# Rgs1 (Regulator of G-protein signaling 1), Mus musculus [Q9JL25]

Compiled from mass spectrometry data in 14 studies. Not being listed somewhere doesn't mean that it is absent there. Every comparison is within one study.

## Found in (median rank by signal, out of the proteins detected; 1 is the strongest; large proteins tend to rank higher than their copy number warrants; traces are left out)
cardiomyocytes — rank 600 of 910 (1 study)
Th2 cells — rank 2500 of 7100 (1 study)
CD8+ T cells — rank 3700 of 6800 (3 studies, 3500 to 4100)
BV-2 cells — rank 5500 of 8100 (1 study)

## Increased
primary CD4+ T cells from mice transduced with an empty vector | CD3/CD28 activation for 24 h vs non-stimulated, empty vector | 3.9x (n=4)
primary CD4+ T cells from mice transduced with an empty vector | CD3/CD28 activation for 48 h vs non-stimulated, empty vector | 4.4x (n=4)
CD8+ T cells from wild-type mice | CD3/CD28 stimulation for 48 h vs not stimulated, Foxk1 knockout | quantified only in KO 48 h (n=4)
in vitro activated cytotoxic T lymphocytes from mouse, maintained in IL-2 | 4.5 h anti-CD3 restimulation vs IL-2 only, wild type | 1.7x (n=4)
in vitro activated cytotoxic T lymphocytes from mouse, maintained in IL-2 | 4.5 h anti-CD3 restimulation vs IL-2 only, Usp30 knockout | 1.5x (n=4)
cytotoxic CD8+ T cells (CTL) generated in culture from P14 TCR-transgenic mouse lymphocytes | TCR restimulation (4 h) vs unstimulated | 23x (n=3)
mouse cytotoxic T lymphocytes (CD8+ effector T cells) expanded in culture | anti-CD3 restimulation (4.5 h) vs IL-2 maintained unstimulated, both untreated | 2.9x (n=4)
phagosomes isolated from RAW264.7 mouse macrophages | IFN-γ activation vs resting | 10x (n=3)
murine T cells | hypoxia vs normoxia, wild type | 2.4x (n=4)

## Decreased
CD8 T cells sorted from lymph nodes of P14 TCR-transgenic mice after in vitro peptide stimulation | PD184352 (2 uM) vs no inhibitor, both GP33-stimulated for 24 h | 3.5x (n=3)
in vitro activated cytotoxic T lymphocytes from mouse, maintained in IL-2 | cycloheximide vs none, during 4.5 h anti-CD3 restimulation, Usp30 knockout | 1.7x (n=4)
Hoxb8-immortalized myeloid progenitors from C57BL/6 mice differentiated into macrophages in culture | CCDC134 knockout vs control sgRen | 2.7x (n=4)
murine T cells | IRE1 knockout vs wild type | 1.8x (n=3)
in vitro polarised CD4+ T cells from spleen and lymph nodes of mice | HDAC1 knockout vs wild type, under classical Th2 polarisation | 2.1x (n=4)